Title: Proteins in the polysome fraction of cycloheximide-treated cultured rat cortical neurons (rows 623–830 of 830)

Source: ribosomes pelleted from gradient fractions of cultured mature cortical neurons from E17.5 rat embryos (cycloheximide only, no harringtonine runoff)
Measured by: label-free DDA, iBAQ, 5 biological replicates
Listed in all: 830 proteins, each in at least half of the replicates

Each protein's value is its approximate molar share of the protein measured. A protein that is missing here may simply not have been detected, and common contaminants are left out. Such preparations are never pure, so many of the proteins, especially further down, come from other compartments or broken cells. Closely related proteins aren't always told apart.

CORO1B (Coronin-1B) — 12 ppm, detected in 3 of 5
PPP2R2A/PPP2R2D (Serine/threonine-protein phosphatase 2A 55 kDa regulatory subunit B alpha isoform) — 12 ppm, detected in 3 of 5
MRPL21 (Large ribosomal subunit protein bL21m) — 12 ppm, detected in 3 of 5
ATL1 (Atlastin-1) — 12 ppm, detected in 3 of 5
DKC1 (H/ACA ribonucleoprotein complex subunit DKC1) — 12 ppm, detected in 4 of 5
RPN1 (Dolichyl-diphosphooligosaccharide--protein glycosyltransferase subunit 1) — 12 ppm, detected in 3 of 5
GNB4 (Guanine nucleotide-binding protein subunit beta-4) — 12 ppm, detected in 3 of 5
BAG2 (BAG family molecular chaperone regulator 2) — 11 ppm, detected in 3 of 5
SSR1 (Translocon-associated protein subunit alpha) — 11 ppm, detected in 3 of 5
PDCD6IP (Programmed cell death 6-interacting protein) — 11 ppm
RUVBL2 (RuvB-like 2) — 11 ppm, detected in 4 of 5
SLC25A22 (Mitochondrial glutamate carrier 1) — 11 ppm, detected in 3 of 5
ACOT7 (Cytosolic acyl coenzyme A thioester hydrolase) — 11 ppm, detected in 3 of 5
RAP2A (Ras-related protein Rap-2a) — 11 ppm, detected in 3 of 5
NDUFS8 (NADH dehydrogenase [ubiquinone] iron-sulfur protein 8, mitochondrial) — 11 ppm, detected in 3 of 5
BCLAF1 (Bcl-2-associated transcription factor 1) — 11 ppm, detected in 3 of 5
SF3B2 (Splicing factor 3B subunit 2) — 11 ppm
PUM2/PUM1 (Pumilio homolog 2) — 11 ppm, detected in 3 of 5
ACAD9 (Complex I assembly factor ACAD9, mitochondrial) — 11 ppm, detected in 3 of 5
PRP4K (Serine/threonine-protein kinase PRP4 homolog) — 11 ppm, detected in 4 of 5
MFAP1 (Microfibrillar-associated protein 1) — 10 ppm, detected in 3 of 5
IDH3A (Isocitrate dehydrogenase [NAD] subunit alpha, mitochondrial) — 10 ppm, detected in 4 of 5
DDX3X (ATP-dependent RNA helicase DDX3X) — 10 ppm, detected in 3 of 5
THOC7 (THO complex subunit 7) — 10 ppm, detected in 3 of 5
COPS5 (COP9 signalosome complex subunit 5) — 10 ppm, detected in 4 of 5
CYFIP2 (Cytoplasmic FMR1-interacting protein 2) — 10 ppm, detected in 4 of 5
DYNC1LI1 (Cytoplasmic dynein 1 light intermediate chain 1) — 10 ppm, detected in 3 of 5
HADHA (Trifunctional enzyme subunit alpha, mitochondrial) — 9.9 ppm, detected in 4 of 5
SF3A2 (Splicing factor 3A subunit 2) — 9.9 ppm, detected in 3 of 5
NPTN (Neuroplastin) — 9.9 ppm, detected in 3 of 5
DNM1 (Dynamin-1) — 9.7 ppm, detected in 4 of 5
PPP3R1 (Calcineurin subunit B type 1) — 9.5 ppm, detected in 3 of 5
PHKA1 (Phosphorylase b kinase regulatory subunit alpha, skeletal muscle isoform) — 9.5 ppm, detected in 4 of 5
RTCB (RNA-splicing ligase RtcB homolog) — 9.4 ppm, detected in 3 of 5
NTM (Neurotrimin) — 9.4 ppm, detected in 3 of 5
MRPL30 (Large ribosomal subunit protein uL30m) — 9.4 ppm, detected in 3 of 5
DCTN2 (Dynactin subunit 2) — 9.4 ppm, detected in 3 of 5
DDX6 (Probable ATP-dependent RNA helicase DDX6) — 9.2 ppm, detected in 3 of 5
YARS1 (Tyrosine--tRNA ligase, cytoplasmic) — 9.2 ppm, detected in 4 of 5
GDI2 (Rab GDP dissociation inhibitor beta) — 9.1 ppm, detected in 3 of 5
CNOT9 (CCR4-NOT transcription complex subunit 9) — 8.9 ppm, detected in 3 of 5
AP3D1 (AP-3 complex subunit delta-1) — 8.8 ppm, detected in 3 of 5
MRPS30 (Large ribosomal subunit protein mL65) — 8.7 ppm, detected in 3 of 5
ALDOC (Fructose-bisphosphate aldolase C) — 8.7 ppm, detected in 3 of 5
CTNNA2 (Catenin alpha-2) — 8.7 ppm, detected in 4 of 5
FARP1 (FERM, ARHGEF and pleckstrin domain-containing protein 1) — 8.7 ppm, detected in 4 of 5
SARM1 (NAD(+) hydrolase SARM1) — 8.6 ppm, detected in 4 of 5
IDH2 (Isocitrate dehydrogenase [NADP], mitochondrial) — 8.5 ppm, detected in 4 of 5
TUBG1/TUBG2 (Tubulin gamma-1 chain) — 8.5 ppm, detected in 4 of 5
MYO6 (Unconventional myosin-VI) — 8.4 ppm, detected in 4 of 5
IPO5 (Importin-5) — 8.3 ppm, detected in 4 of 5
MARCKS (Myristoylated alanine-rich C-kinase substrate) — 8.2 ppm, detected in 3 of 5
ACTBL2 (Beta-actin-like protein 2) — 8.2 ppm, detected in 3 of 5
OGDH (2-oxoglutarate dehydrogenase complex component E1) — 8.1 ppm, detected in 4 of 5
ETF1 (Eukaryotic peptide chain release factor subunit 1) — 8.1 ppm, detected in 3 of 5
LDHB (L-lactate dehydrogenase B chain) — 8.1 ppm, detected in 3 of 5
PRDX2 (Peroxiredoxin-2) — 7.9 ppm, detected in 3 of 5
VAT1 (Synaptic vesicle membrane protein VAT-1 homolog) — 7.9 ppm, detected in 3 of 5
TSG101 (Tumor susceptibility gene 101 protein) — 7.9 ppm, detected in 3 of 5
IGF2BP3 (Insulin-like growth factor 2 mRNA-binding protein 3) — 7.9 ppm, detected in 3 of 5
RALYL (RNA-binding Raly-like protein) — 7.7 ppm, detected in 3 of 5
GOT2 (Aspartate aminotransferase, mitochondrial) — 7.7 ppm, detected in 3 of 5
PLXNA4 (Plexin-A4) — 7.5 ppm, detected in 3 of 5
CAD (Multifunctional protein CAD) — 7.4 ppm
IST1 (IST1 homolog) — 7.4 ppm, detected in 3 of 5
NIPSNAP2 (Protein NipSnap homolog 2) — 7.1 ppm, detected in 3 of 5
PRPF38A (Pre-mRNA-splicing factor 38A) — 7 ppm, detected in 3 of 5
GK/GK3 (Glycerol kinase) — 6.9 ppm, detected in 4 of 5
SRCIN1 (SRC kinase signaling inhibitor 1) — 6.9 ppm, detected in 3 of 5
YTHDF2/YTHDF1/YTHDF3 (YTH domain-containing family protein 2) — 6.9 ppm, detected in 3 of 5
MAT2A (S-adenosylmethionine synthase isoform type-2) — 6.8 ppm, detected in 3 of 5
APP (Amyloid-beta precursor protein) — 6.8 ppm, detected in 3 of 5
ATP6AP1 (V-type proton ATPase subunit S1) — 6.7 ppm, detected in 3 of 5
ATAD3A/ATAD3C (ATPase family AAA domain-containing protein 3A) — 6.7 ppm, detected in 3 of 5
LRP1 (Prolow-density lipoprotein receptor-related protein 1) — 6.6 ppm, detected in 4 of 5
MDH2 (Malate dehydrogenase, mitochondrial) — 6.6 ppm, detected in 3 of 5
PDE2A (cGMP-dependent 3',5'-cyclic phosphodiesterase) — 6.6 ppm, detected in 4 of 5
COPS4 (COP9 signalosome complex subunit 4) — 6.5 ppm, detected in 4 of 5
CNN3 (Calponin-3) — 6.4 ppm, detected in 3 of 5
LACTB (Serine beta-lactamase-like protein LACTB, mitochondrial) — 6.2 ppm, detected in 4 of 5
SSB (Lupus La protein) — 6.1 ppm
PCM1 (Pericentriolar material 1 protein) — 6 ppm, detected in 4 of 5
MYO18A (Unconventional myosin-XVIIIa) — 5.9 ppm, detected in 4 of 5
DDOST (Dolichyl-diphosphooligosaccharide--protein glycosyltransferase 48 kDa subunit) — 5.9 ppm, detected in 3 of 5
CDC5L (Cell division cycle 5-like protein) — 5.9 ppm, detected in 3 of 5
AHCY (Adenosylhomocysteinase) — 5.8 ppm, detected in 3 of 5
USP5 (Ubiquitin carboxyl-terminal hydrolase 5) — 5.8 ppm, detected in 3 of 5
CKAP4 (Cytoskeleton-associated protein 4) — 5.8 ppm, detected in 3 of 5
EBNA1BP2 (Probable rRNA-processing protein EBP2) — 5.7 ppm, detected in 3 of 5
PGAP1 (GPI inositol-deacylase) — 5.6 ppm, detected in 4 of 5
ARPC1B (Actin-related protein 2/3 complex subunit 1B) — 5.5 ppm, detected in 3 of 5
SYT5 (Synaptotagmin-5) — 5.4 ppm, detected in 3 of 5
SDHA (Succinate dehydrogenase [ubiquinone] flavoprotein subunit, mitochondrial) — 5.3 ppm, detected in 4 of 5
VPS26B (Vacuolar protein sorting-associated protein 26B) — 5.3 ppm, detected in 3 of 5
SMU1 (WD40 repeat-containing protein SMU1) — 5.3 ppm, detected in 3 of 5
ERGIC1 (Endoplasmic reticulum-Golgi intermediate compartment protein 1) — 5.3 ppm, detected in 3 of 5
CLASP1 (CLIP-associating protein 1) — 5.3 ppm, detected in 3 of 5
SRPK2/SRPK3 (SRSF protein kinase 2) — 5.2 ppm, detected in 3 of 5
AARS1 (Alanine--tRNA ligase, cytoplasmic) — 5.2 ppm, detected in 3 of 5
MAP1A (Microtubule-associated protein 1A) — 5.2 ppm, detected in 3 of 5
CSE1L (Exportin-2) — 5 ppm, detected in 4 of 5
PPP3CA/PPP3CB (Protein phosphatase 3 catalytic subunit alpha) — 4.9 ppm, detected in 3 of 5
FLNA (Filamin-A) — 4.9 ppm, detected in 4 of 5
TWF1 (Twinfilin-1) — 4.8 ppm, detected in 3 of 5
HSPA12A (Heat shock 70 kDa protein 12A) — 4.8 ppm, detected in 3 of 5
GABBR1 (Gamma-aminobutyric acid type B receptor subunit 1) — 4.8 ppm, detected in 3 of 5
SKIC8 (Superkiller complex protein 8) — 4.7 ppm, detected in 3 of 5
PSD3 (PH and SEC7 domain-containing protein 3) — 4.7 ppm, detected in 3 of 5
P4HB (Protein disulfide-isomerase) — 4.5 ppm, detected in 3 of 5
LDHA (L-lactate dehydrogenase A chain) — 4.5 ppm, detected in 3 of 5
CACNA2D1 (Voltage-dependent calcium channel subunit alpha-2/delta-1) — 4.5 ppm, detected in 3 of 5
NUMA1 (Nuclear mitotic apparatus protein 1) — 4.5 ppm, detected in 4 of 5
STT3A (Dolichyl-diphosphooligosaccharide--protein glycosyltransferase subunit STT3A) — 4.5 ppm, detected in 3 of 5
WDR7 (WD repeat-containing protein 7) — 4.4 ppm
USP9X (Ubiquitin carboxyl-terminal hydrolase 9X) — 4.3 ppm
ALDH2 (Aldehyde dehydrogenase, mitochondrial) — 4.3 ppm, detected in 3 of 5
ABAT (4-aminobutyrate aminotransferase, mitochondrial) — 4.2 ppm, detected in 4 of 5
MRPL38 (Large ribosomal subunit protein mL38) — 4.1 ppm, detected in 3 of 5
EXOC4 (Exocyst complex component 4) — 4.1 ppm, detected in 4 of 5
DDX21 (Nucleolar RNA helicase 2) — 4 ppm, detected in 3 of 5
SLC8A1 (Sodium/calcium exchanger 1) — 4 ppm, detected in 3 of 5
PARP1 (Poly [ADP-ribose] polymerase 1) — 3.9 ppm, detected in 3 of 5
MYH9 (Myosin-9) — 3.7 ppm, detected in 4 of 5
TRIM3 (Tripartite motif-containing protein 3) — 3.6 ppm, detected in 3 of 5
G3BP1 (Ras GTPase-activating protein-binding protein 1) — 3.5 ppm, detected in 3 of 5
HEXA (Beta-hexosaminidase subunit alpha) — 3.5 ppm, detected in 3 of 5
PPIE (Peptidyl-prolyl cis-trans isomerase E) — 3.5 ppm, detected in 3 of 5
GDAP1L1 (Ganglioside-induced differentiation-associated protein 1-like 1) — 3.5 ppm, detected in 3 of 5
NTRK2 (BDNF/NT-3 growth factors receptor) — 3.4 ppm, detected in 3 of 5
PYGB (Glycogen phosphorylase, brain form) — 3.4 ppm, detected in 3 of 5
CORO1A (Coronin-1A) — 3.3 ppm, detected in 3 of 5
ATP9A (Probable phospholipid-transporting ATPase IIA) — 3.2 ppm, detected in 3 of 5
BIRC6 (Dual E2 ubiquitin-conjugating enzyme/E3 ubiquitin-protein ligase BIRC6) — 3.2 ppm, detected in 3 of 5
CPE (Carboxypeptidase E) — 3.2 ppm, detected in 3 of 5
NCKAP1 (Nck-associated protein 1) — 3.1 ppm, detected in 3 of 5
BRIX1 (Ribosome biogenesis protein BRX1 homolog) — 3.1 ppm, detected in 3 of 5
VAPB (Vesicle-associated membrane protein-associated protein B/C) — 3.1 ppm, detected in 3 of 5
POR (NADPH--cytochrome P450 reductase) — 3 ppm, detected in 4 of 5
GRIA2 (Glutamate receptor 2) — 3 ppm, detected in 3 of 5
TUFM (Elongation factor Tu, mitochondrial) — 3 ppm, detected in 3 of 5
URB2 (Unhealthy ribosome biogenesis protein 2 homolog) — 2.9 ppm, detected in 3 of 5
DDX17 (Probable ATP-dependent RNA helicase DDX17) — 2.9 ppm, detected in 3 of 5
OPA1 (Dynamin-like GTPase OPA1, mitochondrial) — 2.8 ppm, detected in 3 of 5
CDH13 (Cadherin-13) — 2.8 ppm, detected in 3 of 5
HYOU1 (Hypoxia up-regulated protein 1) — 2.7 ppm, detected in 3 of 5
CTNNB1 (Catenin beta-1) — 2.7 ppm, detected in 3 of 5
STIP1 (Stress-induced-phosphoprotein 1) — 2.7 ppm, detected in 3 of 5
SYNM (Synemin) — 2.6 ppm, detected in 3 of 5
ACTL6B (Actin-like protein 6B) — 2.6 ppm, detected in 3 of 5
DMXL2 (DmX-like protein 2) — 2.6 ppm, detected in 4 of 5
DRG1 (Developmentally-regulated GTP-binding protein 1) — 2.6 ppm, detected in 3 of 5
SRRM2 (Serine/arginine repetitive matrix protein 2) — 2.6 ppm, detected in 3 of 5
NDUFS3 (NADH dehydrogenase [ubiquinone] iron-sulfur protein 3, mitochondrial) — 2.4 ppm, detected in 3 of 5
VARS1 (Valine--tRNA ligase) — 2.4 ppm, detected in 3 of 5
PFKM (ATP-dependent 6-phosphofructokinase, muscle type) — 2.4 ppm, detected in 3 of 5
CADPS (Calcium-dependent secretion activator 1) — 2.3 ppm, detected in 3 of 5
SRRM1 (Serine/arginine repetitive matrix protein 1) — 2.3 ppm, detected in 3 of 5
TRIM2 (Tripartite motif-containing protein 2) — 2.2 ppm, detected in 3 of 5
GABRA2 (Gamma-aminobutyric acid receptor subunit alpha-2) — 2.2 ppm, detected in 3 of 5
CARS1 (Cysteine--tRNA ligase, cytoplasmic) — 2.2 ppm, detected in 3 of 5
KIF21B (Kinesin-like protein KIF21B) — 2.1 ppm, detected in 3 of 5
IGSF21 (Immunoglobulin superfamily member 21) — 2.1 ppm, detected in 3 of 5
LAP3 (Cytosol aminopeptidase) — 2.1 ppm, detected in 3 of 5
PLXNA1/PLXNA3 (Plexin-A1) — 2.1 ppm, detected in 4 of 5
VAC14 (Protein VAC14 homolog) — 2 ppm, detected in 3 of 5
SMARCC2 (SWI/SNF complex subunit SMARCC2) — 2 ppm, detected in 3 of 5
PRDX3 (Thioredoxin-dependent peroxide reductase, mitochondrial) — 2 ppm, detected in 3 of 5
NES (Nestin) — 2 ppm, detected in 3 of 5
CNOT1 (CCR4-NOT transcription complex subunit 1) — 2 ppm, detected in 3 of 5
IPO7 (Importin-7) — 1.9 ppm, detected in 3 of 5
HSPH1 (Heat shock protein 105 kDa) — 1.9 ppm, detected in 3 of 5
AGO3 (Protein argonaute-3) — 1.8 ppm, detected in 3 of 5
L1CAM (Neural cell adhesion molecule L1) — 1.8 ppm, detected in 3 of 5
GCN1 (Stalled ribosome sensor GCN1) — 1.8 ppm, detected in 4 of 5
LLGL1 (Lethal(2) giant larvae protein homolog 1) — 1.7 ppm, detected in 3 of 5
MYO1C (Unconventional myosin-Ic) — 1.7 ppm, detected in 3 of 5
COPB1 (Coatomer subunit beta) — 1.7 ppm, detected in 3 of 5
GIT1 (ARF GTPase-activating protein GIT1) — 1.7 ppm, detected in 3 of 5
TARS1 (Threonine--tRNA ligase 1, cytoplasmic) — 1.7 ppm, detected in 3 of 5
DHX30 (ATP-dependent RNA helicase DHX30) — 1.7 ppm, detected in 3 of 5
MTOR (Serine/threonine-protein kinase mTOR) — 1.6 ppm, detected in 4 of 5
ACTN4 (Alpha-actinin-4) — 1.6 ppm, detected in 3 of 5
TFRC (Transferrin receptor protein 1) — 1.6 ppm, detected in 3 of 5
IGSF3 (Immunoglobulin superfamily member 3) — 1.4 ppm, detected in 3 of 5
SPTBN2 (Spectrin beta chain, non-erythrocytic 2) — 1.4 ppm, detected in 3 of 5
CDH2 (Cadherin-2) — 1.3 ppm, detected in 3 of 5
DSP (Desmoplakin) — 1.2 ppm, detected in 3 of 5
BCKDK (Branched-chain alpha-ketoacid dehydrogenase kinase) — 1.1 ppm, detected in 3 of 5
NRXN1 (Neurexin-1) — 1.1 ppm, detected in 3 of 5
TLN1 (Talin-1) — 1.1 ppm, detected in 3 of 5
NEMF (Ribosome quality control complex subunit NEMF) — 1.1 ppm, detected in 3 of 5
PRRC2C (Protein PRRC2C) — 1 ppm, detected in 3 of 5
UBR4 (E3 ubiquitin-protein ligase UBR4) — 0.97 ppm, detected in 3 of 5
RYR2 (Ryanodine receptor 2) — 0.97 ppm, detected in 4 of 5
NF1 (Neurofibromin) — 0.96 ppm, detected in 3 of 5
NEDD4 (E3 ubiquitin-protein ligase NEDD4) — 0.93 ppm, detected in 3 of 5
PLXNA2 (Plexin-A2) — 0.92 ppm, detected in 3 of 5
COPG1 (Coatomer subunit gamma-1) — 0.92 ppm, detected in 3 of 5
NUP210 (Nuclear pore membrane glycoprotein 210) — 0.91 ppm, detected in 3 of 5
CKAP5 (Cytoskeleton-associated protein 5) — 0.87 ppm, detected in 3 of 5
CASK (Peripheral plasma membrane protein CASK) — 0.86 ppm, detected in 3 of 5
CLIP2 (CAP-Gly domain-containing linker protein 2) — 0.85 ppm, detected in 3 of 5
BMS1 (Ribosome biogenesis protein BMS1 homolog) — 0.84 ppm, detected in 3 of 5
ALDH18A1 (Delta-1-pyrroline-5-carboxylate synthase) — 0.83 ppm, detected in 3 of 5
DNM1L (Dynamin-1-like protein) — 0.72 ppm, detected in 3 of 5
DST (Dystonin) — 0.66 ppm, detected in 3 of 5
DNAJC13 (DnaJ homolog subfamily C member 13) — 0.63 ppm, detected in 3 of 5
CCDC88A (Girdin) — 0.46 ppm, detected in 3 of 5